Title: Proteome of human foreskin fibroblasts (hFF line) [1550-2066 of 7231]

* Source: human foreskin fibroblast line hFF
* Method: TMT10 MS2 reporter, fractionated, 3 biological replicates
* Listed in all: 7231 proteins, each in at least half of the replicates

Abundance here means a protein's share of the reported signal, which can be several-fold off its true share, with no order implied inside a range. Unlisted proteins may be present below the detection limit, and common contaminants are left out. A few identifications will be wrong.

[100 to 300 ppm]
* AAK1 [Q2M2I8]
* ACAA1 [P09110]
* ACOT1/ACOT2 [Q86TX2]
* ACOT9 [Q9Y305]
* ACSL3 [O95573]
* ADRM1 [Q16186]
* AFAP1 [Q8N556]
* AGFG1 [P52594]
* AGL [P35573]
* AGRN [O00468]
* AKR1B1 [P15121]
* AKR7A2 [O43488]
* ALDH16A1 [Q8IZ83]
* ALDH6A1 [Q02252]
* ANK2 [Q01484]
* ANKHD1 [Q8IWZ3]
* ANP32A [P39687]
* AP1M1 [Q9BXS5]
* AP2S1 [P53680]
* APBB1IP [Q7Z5R6]
* APEX1 [P27695]
* APPL1 [Q9UKG1]
* ARFIP1 [P53367]
* ARHGEF12 [Q9NZN5]
* ARHGEF40 [Q8TER5]
* ARID1A [O14497]
* ARL3 [P36405]
* ARL6IP5 [O75915]
* ARMCX1 [Q9P291]
* ASAH1 [Q13510]
* ATG3 [Q9NT62]
* ATP5PF [P18859]
* ATP6V0A1 [Q93050]
* ATP6V1F [Q16864]
* ATP6V1H [Q9UI12]
* BAG6 [P46379]
* BAIAP2 [Q9UQB8]
* BANF1 [O75531]
* BAX [Q07812]
* BICC1 [Q9H694]
* BIN1 [O00499]
* BOP1 [Q14137]
* BPNT1 [O95861]
* BPTF [Q12830]
* BROX [Q5VW32]
* BSDC1 [Q9NW68]
* BSG [P35613]
* BTAF1 [O14981]
* BTF3 [P20290]
* C11orf68 [Q9H3H3]
* C19orf53 [Q9UNZ5]
* CAPG [P40121]
* CARM1 [Q86X55]
* CBFB [Q13951]
* CBS [P35520]
* CBX5 [P45973]
* CCDC124 [Q96CT7]
* CCDC22 [O60826]
* CCDC25 [Q86WR0]
* CCDC50 [Q8IVM0]
* CCN2 [P29279]
* CD276 [Q5ZPR3]
* CD2AP [Q9Y5K6]
* CD47 [Q08722]
* CD55 [P08174]
* CDC42BPA [Q5VT25]
* CDK11B [P21127]
* CDK12 [Q9NYV4]
* CDKN2AIP [Q9NXV6]
* CEBPZ [Q03701]
* CEP131 [Q9UPN4]
* CEP97 [Q8IW35]
* CETN2 [P41208]
* CHAMP1 [Q96JM3]
* CHCHD2/CHCHD2P9 [Q9Y6H1]
* CHD1 [O14646]
* CHERP [Q8IWX8]
* CHMP4B [Q9H444]
* CHMP5 [Q9NZZ3]
* CIAPIN1 [Q6FI81]
* CIRBP [Q14011]
* CLPX [O76031]
* CMTR1 [Q8N1G2]
* CNOT3 [O75175]
* CNPY4 [Q8N129]
* COG1 [Q8WTW3]
* COG6 [Q9Y2V7]
* COPE [O14579]
* COPG2 [Q9UBF2]
* COPS7A [Q9UBW8]
* CORO7 [P57737]
* COX6C [P09669]
* CPNE1 [Q99829]
* CPSF1 [Q10570]
* CPSF2 [Q9P2I0]
* CPSF6 [Q16630]
* CPT2 [P23786]
* CRELD2 [Q6UXH1]
* CRNKL1 [Q9BZJ0]
* CRYAB [P02511]
* CTBP1 [Q13363]
* CTHRC1 [Q96CG8]
* CUL5 [Q93034]
* CUTA [O60888]
* CYP51A1 [Q16850]
* DAP [P51397]
* DCTN3 [O75935]
* DCTN6 [O00399]
* DDAH1 [O94760]
* DDAH2 [O95865]
* DDX24 [Q9GZR7]
* DDX54 [Q8TDD1]
* DEK [P35659]
* DENR [O43583]
* DFFA [O00273]
* DHX36 [Q9H2U1]
* DIP2B [Q9P265]
* DKK1 [O94907]
* DLAT [P10515]
* DLGAP4 [Q9Y2H0]
* DLGAP5 [Q15398]
* DNAJC10 [Q8IXB1]
* DNAJC8 [O75937]
* DNMBP [Q6XZF7]
* DNPEP [Q9ULA0]
* DNTTIP2 [Q5QJE6]
* DOCK5 [Q9H7D0]
* DPP9 [Q86TI2]
* DRAP1 [Q14919]
* EBNA1BP2 [Q99848]
* ECHDC1 [Q9NTX5]
* ECHS1 [P30084]
* ECI2 [O75521]
* EEF2K [O00418]
* EHD3 [Q9NZN3]
* EHMT2 [Q96KQ7]
* EIF2B3 [Q9NR50]
* EIF3J [O75822]
* EIF6 [P56537]
* ELOA [Q14241]
* EMD [P50402]
* EMILIN2 [Q9BXX0]
* EML2 [O95834]
* ERAP1 [Q9NZ08]
* ERCC6L [Q2NKX8]
* ERGIC3 [Q9Y282]
* EWSR1 [Q01844]
* EXOC6B [Q9Y2D4]
* EXOC7 [Q9UPT5]
* FABP3 [P05413]
* FABP5 [Q01469]
* FAM50A [Q14320]
* FARSA [Q9Y285]
* FAS [P25445]
* FAT1 [Q14517]
* FBL [P22087]
* FBLN1 [P23142]
* FCHO2 [Q0JRZ9]
* FMR1 [Q06787]
* FOXK1 [P85037]
* FTSJ3 [Q8IY81]
* FXR2 [P51116]
* GAK [O14976]
* GALK1 [P51570]
* GCC1 [Q96CN9]
* GDI1 [P31150]
* GFM1 [Q96RP9]
* GGH [Q92820]
* GIT2 [Q14161]
* GLO1 [Q04760]
* GMDS [O60547]
* GMPPA [Q96IJ6]
* GNA11 [P29992]
* GNB2 [P62879]
* GNL1 [P36915]
* GOLM1 [Q8NBJ4]
* GOLM2 [Q6P4E1]
* GOLPH3 [Q9H4A6]
* GORASP2 [Q9H8Y8]
* GOT1 [P17174]
* GPKOW [Q92917]
* GPNMB [Q14956]
* GPS1 [Q13098]
* GPX1 [P07203]
* GRB2 [P62993]
* GSTP1 [P09211]
* GTF2F1 [P35269]
* GTF2F2 [P13984]
* GTPBP4 [Q9BZE4]
* H1-10 [Q92522]
* H1-2 [P16403]
* HARS2 [P49590]
* HCCS [P53701]
* HDAC1 [Q13547]
* HIBCH [Q6NVY1]
* HLA-C [P10321]
* HMGB2 [P26583]
* HMGCL [P35914]
* HMGN1 [P05114]
* HMGN4 [O00479]
* HMMR [O75330]
* HNRNPA0 [Q13151]
* HNRNPDL [O14979]
* HNRNPH3 [P31942]
* HPRT1 [P00492]
* HSD17B10 [Q99714]
* HSPA14 [Q0VDF9]
* HTT [P42858]
* IGBP1 [P78318]
* IKBKB [O14920]
* INPPL1 [O15357]
* IPO4 [Q8TEX9]
* ITCH [Q96J02]
* IVD [P26440]
* JUP [P14923]
* KDM3B [Q7LBC6]
* KIF11 [P52732]
* KIF1A [Q12756]
* KIF2A [O00139]
* KLC2 [Q9H0B6]
* KNTC1 [P50748]
* KPNA3 [O00505]
* KRR1 [Q13601]
* KRT19 [P08727]
* LACTB2 [Q53H82]
* LARP4 [Q71RC2]
* LBR [Q14739]
* LDLR [P01130]
* LEMD2 [Q8NC56]
* LNPK [Q9C0E8]
* LPCAT2 [Q7L5N7]
* LRRC15 [Q8TF66]
* LSM4 [Q9Y4Z0]
* LUC7L3 [O95232]
* LUM [P51884]
* LZIC [Q8WZA0]
* LZTFL1 [Q9NQ48]
* MAGI1 [Q96QZ7]
* MAGOH [P61326]
* MANBA [O00462]
* MAP2 [P11137]
* MAP2K2 [P36507]
* MAP3K20 [Q9NYL2]
* MAPK1 [P28482]
* MAPK3 [P27361]
* MASP1 [P48740]
* MAT2B [Q9NZL9]
* MCM4 [P33991]
* MCM7 [P33993]
* MCTS1/MCTS2 [Q9ULC4]
* MCU [Q8NE86]
* ME1 [P48163]
* MESD [Q14696]
* METAP2 [P50579]
* METTL13 [Q8N6R0]
* MFN1 [Q8IWA4]
* MOXD1 [Q6UVY6]
* MRPS22 [P82650]
* MRPS9 [P82933]
* MRTO4 [Q9UKD2]
* MTCL2 [O94964]
* MTPN [P58546]
* MXRA7 [P84157]
* MXRA8 [Q9BRK3]
* MYL9 [P24844]
* NAA35 [Q5VZE5]
* NBN [O60934]
* NBR1 [Q14596]
* NCEH1 [Q6PIU2]
* NCOA5 [Q9HCD5]
* NDC80 [O14777]
* NDE1 [Q9NXR1]
* NDUFA4 [O00483]
* NDUFV1 [P49821]
* NDUFV2 [P19404]
* NECAP2 [Q9NVZ3]
* NEDD1 [Q8NHV4]
* NEK9 [Q8TD19]
* NELFE [P18615]
* NFKB1 [P19838]
* NID2 [Q14112]
* NMD3 [Q96D46]
* NMI [Q13287]
* NOL6 [Q9H6R4]
* NR3C1 [P04150]
* NSD2 [O96028]
* NUP155 [O75694]
* NUP160 [Q12769]
* NUP50 [Q9UKX7]
* NUP85 [Q9BW27]
* NUP88 [Q99567]
* NXF1 [Q9UBU9]
* OCRL [Q01968]
* OGT [O15294]
* OSBPL1A [Q9BXW6]
* OSBPL5 [Q9H0X9]
* OTUB1 [Q96FW1]
* OXSR1 [O95747]
* PAF1 [Q8N7H5]
* PALS1 [Q8N3R9]
* PATL1 [Q86TB9]
* PAWR [Q96IZ0]
* PBRM1 [Q86U86]
* PCMT1 [P22061]
* PCNP [Q8WW12]
* PDCD5 [O14737]
* PDHB [P11177]
* PDIA5 [Q14554]
* PDLIM2 [Q96JY6]
* PDPR [Q8NCN5]
* PELO [Q9BRX2]
* PFDN1 [O60925]
* PFDN2 [Q9UHV9]
* PFDN5 [Q99471]
* PFDN6 [O15212]
* PGLS [O95336]
* PGRMC2 [O15173]
* PHB1 [P35232]
* PHF3 [Q92576]
* PIK3C2A [O00443]
* PIP4K2B [P78356]
* PKN1 [Q16512]
* PKN2 [Q16513]
* PLXNA1 [Q9UIW2]
* PMPCA [Q10713]
* PMPCB [O75439]
* PMVK [Q15126]
* PNKP [Q96T60]
* POGLUT1 [Q8NBL1]
* POLDIP3 [Q9BY77]
* POP1 [Q99575]
* POSTN [Q15063]
* PPA2 [Q9H2U2]
* PPAN [Q9NQ55]
* PPIE [Q9UNP9]
* PPIH [O43447]
* PPL [O60437]
* PPME1 [Q9Y570]
* PPP1R21 [Q6ZMI0]
* PPP3CA [Q08209]
* PPP4R3A [Q6IN85]
* PPP6C [O00743]
* PRDX2 [P32119]
* PRDX5 [P30044]
* PRKACA [P17612]
* PRKRA [O75569]
* PRMT1 [Q99873]
* PRP4K [Q13523]
* PRRC1 [Q96M27]
* PSMA2 [P25787]
* PSMB1 [P20618]
* PSMB2 [P49721]
* PSMB5 [P28074]
* PSMC4 [P43686]
* PSMD8 [P48556]
* PSME4 [Q14997]
* PSPC1 [Q8WXF1]
* PTGIS [Q16647]
* PTGS1 [P23219]
* PTMS [P20962]
* PVR [P15151]
* PWP1 [Q13610]
* QNG1 [Q5T6V5]
* RAB11B [Q15907]
* RAB12 [Q6IQ22]
* RAB1B [Q9H0U4]
* RAB23 [Q9ULC3]
* RAB5B [P61020]
* RABEP2 [Q9H5N1]
* RAC1 [P63000]
* RACGAP1 [Q9H0H5]
* RAD23A [P54725]
* RAF1 [P04049]
* RALA [P11233]
* RARS2 [Q5T160]
* RBM12 [Q9NTZ6]
* RBM26 [Q5T8P6]
* RBM4 [Q9BWF3]
* RBM6 [P78332]
* RCC2 [Q9P258]
* RELCH [Q9P260]
* RFC1 [P35251]
* RHEB [Q15382]
* RHOA [P61586]
* RHOG [P84095]
* RIC8A [Q9NPQ8]
* RILPL1 [Q5EBL4]
* RIOK1 [Q9BRS2]
* RNF214 [Q8ND24]
* RPL22 [P35268]
* RPL28 [P46779]
* RPL29 [P47914]
* RPS14 [P62263]
* RPS17 [P08708]
* RPS20 [P60866]
* RPS21 [P63220]
* RPS27L [Q71UM5]
* RRAGA/RRAGB [Q7L523]
* RRP1B [Q14684]
* RTF2 [Q9BY42]
* RWDD1 [Q9H446]
* SACM1L [Q9NTJ5]
* SAFB2 [Q14151]
* SAP18 [O00422]
* SAR1A [Q9NR31]
* SARNP [P82979]
* SCAF8 [Q9UPN6]
* SCYL2 [Q6P3W7]
* SEMA5A [Q13591]
* SERPINB1 [P30740]
* SF1 [Q15637]
* SFXN1 [Q9H9B4]
* SGCD [Q92629]
* SH3GLB2 [Q9NR46]
* SH3PXD2A [Q5TCZ1]
* SIN3A [Q96ST3]
* SLAIN2 [Q9P270]
* SLC12A4 [Q9UP95]
* SMAD3 [P84022]
* SMAD4 [Q13485]
* SMG1 [Q96Q15]
* SMTN [P53814]
* SNRNP40 [Q96DI7]
* SNRPA [P09012]
* SNRPA1 [P09661]
* SNTB1 [Q13884]
* SNX17 [Q15036]
* SNX29 [Q8TEQ0]
* SNX3 [O60493]
* SORBS3 [O60504]
* SPCS2 [Q15005]
* SPEN [Q96T58]
* SPG21 [Q9NZD8]
* SQSTM1 [Q13501]
* SRI [P30626]
* SRM [P19623]
* SRSF2 [Q01130]
* SRSF7 [Q16629]
* SSBP1 [Q04837]
* STAG1 [Q8WVM7]
* STAG2 [Q8N3U4]
* STAT5A [P42229]
* STAT6 [P42226]
* STK4 [Q13043]
* STRN [O43815]
* STXBP1 [P61764]
* SUB1 [P53999]
* SUPT5H [O00267]
* SURF6 [O75683]
* SYAP1 [Q96A49]
* SYNPO2 [Q9UMS6]
* TACC1 [O75410]
* TAF15 [Q92804]
* TAOK1 [Q7L7X3]
* TAP1 [Q03518]
* TBC1D2B [Q9UPU7]
* TBC1D4 [O60343]
* TBC1D5 [Q92609]
* TBC1D9B [Q66K14]
* TBCC [Q15814]
* TBK1 [Q9UHD2]
* TBL2 [Q9Y4P3]
* TCIRG1 [Q13488]
* THOC1 [Q96FV9]
* THSD4 [Q6ZMP0]
* THUMPD1 [Q9NXG2]
* TJAP1 [Q5JTD0]
* TM9SF1 [O15321]
* TMTC3 [Q6ZXV5]
* TMX3 [Q96JJ7]
* TOLLIP [Q9H0E2]
* TP53I3 [Q53FA7]
* TRAPPC8 [Q9Y2L5]
* TRIP6 [Q15654]
* TSC2 [P49815]
* TSPAN4 [O14817]
* TUBB [P07437]
* TWF1 [Q12792]
* TXNDC12 [O95881]
* UBASH3B [Q8TF42]
* UBE2M [P61081]
* UBE2O [Q9C0C9]
* UBE3A [Q05086]
* UBFD1 [O14562]
* UCHL3 [P15374]
* UCHL5 [Q9Y5K5]
* UFD1 [Q92890]
* UGGT2 [Q9NYU1]
* UHRF1 [Q96T88]
* UMPS [P11172]
* UPF2 [Q9HAU5]
* UQCRFS1/UQCRFS1P1 [P47985]
* UROD [P06132]
* USE1 [Q9NZ43]
* USP10 [Q14694]
* USP48 [Q86UV5]
* UTP14A [Q9BVJ6]
* UTP4 [Q969X6]
* UTP6 [Q9NYH9]
* VAC14 [Q08AM6]
* VCPIP1 [Q96JH7]
* VPS33B [Q9H267]
* VPS35L [Q7Z3J2]
* VPS52 [Q8N1B4]
* VTA1 [Q9NP79]
* VTI1B [Q9UEU0]
* WASH2P/WASH3P/WASH6P/… [Q6VEQ5]
* WDFY1 [Q8IWB7]
* WDHD1 [O75717]
* WDR43 [Q15061]
* XPC [Q01831]
* XPO4 [Q9C0E2]
* YTHDF2 [Q9Y5A9]
* ZC3H18 [Q86VM9]
* ZNFX1 [Q9P2E3]
* ZPR1 [O75312]
* ZRANB2 [O95218]